## Polar metabolites in human SEM leukemia cells lacking the copper importer SLC31A1

SLC31A1 encodes CTR1, the main copper importer at the cell surface. Copper is needed by cytochrome c oxidase (complex IV of the respiratory chain). These SEM B-cell precursor leukemia cells carry Cas9 and an SLC31A1-targeting guide and were sorted for loss of SLC31A1 before a targeted panel of polar metabolites was measured by HILIC LC-MS.

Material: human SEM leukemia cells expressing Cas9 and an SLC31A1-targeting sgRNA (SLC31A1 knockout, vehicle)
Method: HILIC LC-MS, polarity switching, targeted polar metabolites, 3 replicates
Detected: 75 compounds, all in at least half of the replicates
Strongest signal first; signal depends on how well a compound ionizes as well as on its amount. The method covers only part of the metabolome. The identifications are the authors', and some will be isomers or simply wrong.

1. Phosphocholine
2. Proline
3. Glutamine
4. Glycerophosphocholine
5. Arginine
6. Glyceric acid
7. Glutamic acid
8. Asparagine
9. Malic acid
10. ADP
11. Isoleucine
12. Glutathione
13. Leucine
14. Histidine
15. Creatine
16. Citric acid
17. Carnitine
18. Tyrosine
19. Palmitic acid
20. UDP
21. Sarcosine
22. Alanine
23. Methionine
24. Threonine
25. Methionine sulfoxide
26. NAD+
27. Succinic acid
28. S-Adenosylmethionine
29. CAR 2:0
30. GDP
31. CAR 4:0
32. Pyridoxine
33. Glycerol 3-phosphate
34. Fructose
35. Tryptophan
36. Mannose
37. beta-Alanine
38. Fumaric acid
39. UDP-GlcNAc
40. Serine
41. Hypotaurine
42. cis-Aconitic acid
43. CDP
44. Carbamoyl aspartic acid
45. NADH
46. Nicotinamide
47. Creatinine
48. Citrulline
49. DHAP
50. Argininosuccinic acid
51. Ornithine
52. trans-Urocanic acid
53. Lysine
54. Glycine
55. Aspartic acid
56. IMP
57. Asymmetric dimethylarginine
58. Cystathionine
59. 3-Phosphoglyceric acid
60. Glutathione disulfide
61. 5'-Methylthioadenosine
62. S-Adenosylhomocysteine
63. Acetyl-CoA
64. Xanthosine
65. NADPH
66. Kynurenine
67. Dihydroorotic acid
68. CAR 3:0
69. Homocitrulline
70. FAD
71. Fructose 1,6-bisphosphate
72. Carnosine
73. Phosphocreatine
74. NADP+
75. Phosphoenolpyruvic acid

Phosphocholine dominates the signal, with proline, glutamine, glycerophosphocholine and arginine next. The pyrimidine intermediates carbamoyl aspartic acid and dihydroorotic acid are both detected. Peak areas depend on ionization efficiency, so ranks across different compounds are approximate.